## Wilms tumor protein homolog (Wt1), Mus musculus [P22561]

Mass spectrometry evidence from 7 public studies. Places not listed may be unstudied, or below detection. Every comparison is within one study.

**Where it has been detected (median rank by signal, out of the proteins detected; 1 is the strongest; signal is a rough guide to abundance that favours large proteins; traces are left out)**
kidney glomerulus  no. 3000 of 8800 (1 study)
MEF cells  no. 2400 of 5100 (1 study)
glomerulus  no. 2900 of 7400 (2 studies, 2400 to 3400)
ovary  no. 3400 of 7900 (1 study)
fibroblasts  no. 3000 of 4800 (1 study)
glomeruli  no. 4300 of 9700 (1 study)
lung fibroblasts  no. 4900 of 7100 (1 study)

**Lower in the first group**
osmotic stress (sucrose 450 mosm/L, 24 h) vs control medium, both mock transfected — mouse embryonic fibroblast (MEF) cells — 2.1x (n=5)
osmotic stress (sucrose 450 mosm/L, 24 h) vs control medium, both Bpgm knockdown — mouse embryonic fibroblast (MEF) cells — 2.1x (n=5)